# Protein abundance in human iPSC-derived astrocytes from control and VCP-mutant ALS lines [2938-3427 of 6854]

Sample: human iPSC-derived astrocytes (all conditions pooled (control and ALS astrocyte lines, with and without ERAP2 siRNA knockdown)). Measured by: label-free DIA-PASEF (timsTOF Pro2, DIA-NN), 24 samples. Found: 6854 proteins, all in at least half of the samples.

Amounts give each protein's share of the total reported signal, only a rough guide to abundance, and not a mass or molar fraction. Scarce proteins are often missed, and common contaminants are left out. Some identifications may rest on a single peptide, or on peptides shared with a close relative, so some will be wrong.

Symbol	Share (ppm)	Found in
CDK6	56	24/24
GNPDA2	56	24/24
ATL1	56	24/24
TAF12	56	20/24
TMEM258	56	24/24
S100A6	56	24/24
NFKB1	56	24/24
ALAD	56	24/24
MMP2	56	24/24
ARL6IP6	56	24/24
SLC27A4	56	24/24
TYMP	56	23/24
LYPLAL1	56	21/24
PLCB3	56	24/24
PCDHGB6	56	24/24
GFPT2	56	24/24
TIPRL	56	24/24
RETSAT	56	24/24
CHMP7	56	24/24
PCM1	56	24/24
SERPINE1	55	24/24
MRPL51	55	24/24
AACS	55	24/24
DVL3	55	24/24
FEZ2	55	24/24
EFNB1	55	24/24
PIGK	55	24/24
MAPRE2	55	24/24
PPFIA1	55	24/24
ZHX2	55	24/24
SNAPIN	55	24/24
TMEM214	55	24/24
PAPSS2	55	24/24
ATP2B1	55	24/24
SWAP70	55	24/24
FBN1	55	23/24
PIK3C3	55	24/24
GCA	55	24/24
TMEM97	55	16/24
CLPX	55	24/24
CDC73	55	24/24
FNBP1L	55	24/24
SNRNP40	55	24/24
DCX	55	24/24
KDM1A	55	24/24
MRPL46	55	24/24
SMC2	55	24/24
NCBP3	55	24/24
HSPBP1	55	24/24
TRNT1	55	24/24
GPRC5B	55	24/24
CCDC43	54	24/24
MXRA5	54	24/24
TTYH3	54	24/24
SPTB	54	23/24
KPNA4	54	24/24
GUSB	54	24/24
CMTR1	54	24/24
NUP160	54	22/24
GGPS1	54	24/24
ASDURF	54	21/24
OR10X1	54	21/24
HSD17B8	54	24/24
ANKRD17	54	24/24
NOP10	54	24/24
B2M	54	24/24
IRAK4	54	21/24
NCBP1	54	23/24
RAB3GAP1	54	24/24
RAB4B	54	24/24
CHORDC1	54	24/24
PATJ	54	23/24
OSTF1	54	24/24
PLCD3	54	24/24
ETV6	54	24/24
DDR1	54	24/24
ITPK1	54	24/24
C2CD5	54	24/24
COL11A1	54	23/24
CDK1	53	24/24
PFDN6	53	23/24
SART1	53	24/24
WDR46	53	23/24
DIS3	53	24/24
GPSM1	53	24/24
SIPA1	53	24/24
ELMO2	53	24/24
RABGEF1	53	24/24
PIP4P1	53	23/24
PRDM10	53	23/24
ZNF638	53	24/24
CLN6	53	19/24
FAM136A	53	23/24
AKAP13	53	24/24
RABAC1	53	24/24
MPC2	53	24/24
AKT1S1	53	24/24
AP3M1	53	24/24
MRPS5	53	24/24
ADGB	53	23/24
EXOSC6	53	24/24
METTL7A	53	22/24
SORBS3	53	24/24
MRPS7	53	24/24
THTPA	53	24/24
FADS1	53	24/24
ATL3	53	24/24
GNG12	53	24/24
CRTC1	53	24/24
PITPNM1	53	24/24
CNOT2	53	24/24
ASCC2	53	24/24
TBC1D24	53	23/24
PLSCR3	53	24/24
FIS1	53	24/24
NUP35	53	24/24
RUSF1	53	23/24
PPP1R21	53	24/24
CYFIP2	53	24/24
DYSF	53	24/24
ARMC6	53	24/24
KCTD18	52	21/24
ARMC9	52	24/24
NUP205	52	24/24
TNNI3K	52	21/24
PGM2L1	52	24/24
GTF3C3	52	23/24
TRIO	52	24/24
RRP12	52	24/24
MAP1S	52	24/24
MTTP	52	21/24
HSD17B7	52	22/24
NDUFB3	52	24/24
ABHD4	52	24/24
STRN4	52	24/24
MPV17	52	20/24
GLDC	52	24/24
PTPRF	52	24/24
WNK2	52	24/24
POTEKP	52	20/24
TMA7	52	24/24
VPS53	52	24/24
BCAS3	52	24/24
VAV2	52	24/24
RNF185	52	24/24
NUP43	52	24/24
BAD	52	24/24
MSRB3	52	24/24
WBP2	52	23/24
CXorf38	52	24/24
CHL1	52	19/24
HOMER3	52	24/24
DLGAP4	52	24/24
TMTC3	52	24/24
ARL15	52	24/24
MCM2	52	23/24
NRBP1	52	24/24
BCAT2	52	24/24
BBOX1	52	22/24
PDPR	52	24/24
IKBKG	52	24/24
GRPEL1	52	23/24
TBC1D17	52	24/24
SLAIN1	52	23/24
TNS3	52	24/24
WDR13	52	24/24
CDC27	52	22/24
KIFBP	52	24/24
COMMD6	52	24/24
VPS39	52	24/24
DZIP1	52	24/24
PCYT1A	52	24/24
ABCD1	52	24/24
NUP54	52	24/24
DAB2	52	24/24
FAM114A2	52	24/24
POGZ	52	24/24
VLDLR	52	24/24
RHOT1	52	24/24
PREPL	51	24/24
PNP	51	24/24
RPS27A	51	24/24
TBRG4	51	24/24
CTBP2	51	23/24
EML2	51	22/24
RAP1A	51	23/24
SPECC1L	51	24/24
HERC2	51	24/24
ANKZF1	51	24/24
RALA	51	24/24
PDS5A	51	24/24
PYM1	51	24/24
LARP4	51	24/24
BCL2L13	51	24/24
YIPF5	51	24/24
EXOC3	51	24/24
GALE	51	21/24
SLAIN2	51	24/24
COPS7B	51	24/24
SHTN1	51	24/24
COLEC12	51	22/24
BCL7C	51	24/24
MRPL16	51	24/24
GALC	51	24/24
PHC2	51	24/24
NEBL	51	24/24
TUT7	51	23/24
MRPS31	51	24/24
GLYR1	51	24/24
SNRNP27	51	24/24
IQGAP3	51	23/24
POLR2E	51	24/24
NDRG2	51	24/24
RAB22A	51	21/24
TMEM132E	51	20/24
ANO6	51	24/24
UCHL5	51	24/24
RAD21	51	24/24
DDX56	51	24/24
MAN2B2	51	24/24
EXD2	51	24/24
DPY19L3	51	23/24
ACYP2	50	24/24
ALG5	50	23/24
NUP133	50	24/24
KDM3B	50	24/24
CCDC102A	50	24/24
RSRC2	50	24/24
TAP2	50	23/24
PPP3CB	50	24/24
ATAD1	50	24/24
YTHDF3	50	24/24
RANBP3	50	24/24
CHURC1	50	24/24
TTC5	50	24/24
BCR	50	24/24
NUP50	50	24/24
CHKB	50	24/24
TSR1	50	24/24
RCN3	50	23/24
UBE2Q1	50	24/24
PDZD11	50	24/24
PTPN12	50	24/24
CCDC9	50	24/24
SNRPB2	50	24/24
PRPF38B	50	24/24
PVR	50	24/24
NUDT9	50	24/24
PSMB9	50	23/24
DNAJC19	50	24/24
GDAP1	50	24/24
GTF3C1	50	24/24
RBM17	50	24/24
MRPL24	50	24/24
RAB32	50	24/24
SMAP	50	23/24
GJA1	50	24/24
VANGL2	50	23/24
CFDP1	50	24/24
WDR54	50	24/24
AAAS	50	24/24
OPA3	50	24/24
DNAJC9	50	24/24
IFI35	50	24/24
UBASH3B	50	24/24
ARF5	50	22/24
NUDT19	50	24/24
CSNK2A1	50	23/24
PIP4K2C	50	24/24
PPP6R2	49	24/24
MTMR6	49	24/24
RPE	49	24/24
MCM6	49	24/24
PRRC2A	49	24/24
PRKACB	49	22/24
AMPH	49	24/24
NUDT16L1	49	21/24
SPECC1	49	24/24
KIAA1191	49	23/24
TASOR2	49	24/24
SREK1	49	24/24
EML1	49	24/24
DAPK3	49	23/24
MRPS33	49	24/24
CUL2	49	24/24
EFL1	49	24/24
ITPRID2	49	24/24
RFX3	49	23/24
MRPL27	49	24/24
SCYL2	49	24/24
WIPF1	49	24/24
PLEKHG3	49	22/24
EXOSC9	49	24/24
ALG1	49	24/24
ACAD8	49	24/24
MMS19	49	23/24
IDH3B	49	24/24
THOC5	49	19/24
VPS8	49	24/24
HSPA1L	49	23/24
PXN	49	24/24
DHX29	49	24/24
SMCHD1	49	24/24
OGFR	49	24/24
HSPA14	49	24/24
PTK2	49	24/24
DCUN1D1	49	24/24
PTDSS1	49	22/24
PAAF1	49	24/24
RRS1	49	24/24
TXN2	49	24/24
MON2	49	24/24
GLMN	49	24/24
RALGAPB	49	24/24
SHROOM3	49	24/24
METTL9	49	21/24
CLIP1	48	24/24
IRF3	48	24/24
RNF20	48	24/24
MRPL58	48	24/24
ATP6AP2	48	24/24
PSME3IP1	48	24/24
MAP2K2	48	24/24
CTNND2	48	24/24
LRATD2	48	24/24
PPIE	48	24/24
GPKOW	48	24/24
DHCR24	48	19/24
NUP188	48	24/24
ACOT8	48	24/24
ST3GAL2	48	23/24
ATP6V1C1	48	24/24
INA	48	24/24
DCAF8	48	24/24
STX8	48	24/24
HAX1	48	24/24
RABEP2	48	24/24
ATP5PF	48	24/24
COG6	48	23/24
SPART	48	24/24
NUBP2	48	24/24
PNKP	48	24/24
DOCK1	48	24/24
HTATSF1	48	24/24
FOXK1	48	24/24
SPRYD7	48	23/24
RAP2C	48	24/24
DHX57	48	22/24
PRKAR2B	48	24/24
H1-2	48	24/24
CHMP2B	48	24/24
JPH2	48	24/24
ISG15	48	24/24
MAPK14	48	23/24
SLC38A7	48	21/24
MPDZ	48	24/24
STAU2	47	24/24
PPM1F	47	24/24
TRIM3	47	24/24
CDH13	47	23/24
STX4	47	24/24
TTC27	47	24/24
APLP2	47	24/24
SRRM1	47	24/24
TBK1	47	24/24
RBM25	47	24/24
GNB2	47	24/24
FECH	47	24/24
PANX1	47	23/24
MRTFA	47	24/24
NUDT1	47	24/24
UBE2O	47	24/24
EMG1	47	22/24
VKORC1L1	47	24/24
DYNLT1	47	23/24
SENP3	47	24/24
SMAP2	47	24/24
RIN1	47	24/24
CARS2	47	23/24
CTR9	47	23/24
YARS2	47	24/24
PLTP	47	21/24
TEX264	47	24/24
DDX58	47	23/24
RABGGTA	47	24/24
FNTB	47	22/24
RPRD1A	47	24/24
PRPF38A	47	24/24
SRBD1	47	24/24
SESN3	47	24/24
HEATR3	47	24/24
CDK9	47	23/24
CHD1L	47	24/24
PEX12	47	23/24
LMO7	46	23/24
SLC44A1	46	24/24
SFXN5	46	21/24
MTOR	46	24/24
UBE2L6	46	24/24
CBR4	46	21/24
SLC44A2	46	23/24
SV2A	46	24/24
NRBP2	46	24/24
GPALPP1	46	23/24
RAB39A	46	24/24
BTAF1	46	24/24
GOLT1B	46	24/24
TPST2	46	24/24
SCYL1	46	24/24
ZNF598	46	24/24
TLL2	46	17/24
OVCA2	46	24/24
ITGA11	46	24/24
USP24	46	23/24
MRPS26	46	24/24
MSTO1	46	23/24
AGK	46	23/24
CEP55	46	24/24
MRPL2	46	24/24
CSTF3	46	24/24
FAM169A	46	23/24
RELCH	46	24/24
CD276	46	24/24
OCIAD2	46	24/24
ANAPC4	46	20/24
DPYS	46	18/24
KRT8	46	22/24
PPP4C	46	20/24
MTMR11	46	21/24
SOX2	46	23/24
KATNAL1	46	24/24
RBM41	46	24/24
GCSH	46	23/24
UBE2A	46	24/24
RILPL1	46	24/24
MRPS16	46	22/24
PRPF4B	46	24/24
NFASC	46	24/24
DDX51	46	24/24
AHCTF1	46	24/24
STX5	46	24/24
CYBC1	46	18/24
OSBPL8	46	24/24
SZRD1	45	24/24
DAAM2	45	22/24
NBEA	45	24/24
ARHGEF12	45	24/24
ESPN	45	21/24
PPIL4	45	24/24
FKBP8	45	24/24
PTPRS	45	24/24
TTC21B	45	19/24
CAB39L	45	17/24
ALG9	45	23/24
ARHGEF6	45	24/24
FKBP15	45	24/24
PRKCB	45	21/24
CELSR1	45	24/24
TCHH	45	24/24
RNF213	45	24/24
RRP15	45	24/24
TRIM5	45	18/24
SMIM20	45	23/24
PTPRN2	45	24/24
PPIG	45	24/24
MRPL22	45	23/24
ABHD11	45	24/24
JAM2	45	23/24
ARHGEF17	45	24/24
INPP5F	45	24/24
AMIGO2	45	24/24
GID8	45	24/24
FKBP1B	45	23/24
SEC62	45	24/24
LHPP	45	24/24
RALB	45	24/24
EMC10	45	24/24
TCAF1	45	24/24
FBXO22	45	23/24
ANK1	45	24/24
XPC	45	24/24
LDLR	45	24/24
LRRC8A	45	24/24
PNPLA6	45	24/24
IGF1R	45	24/24
APOOL	45	24/24
DPP9	45	22/24
GCC2	45	24/24
FSTL1	45	23/24
SEC61G	45	24/24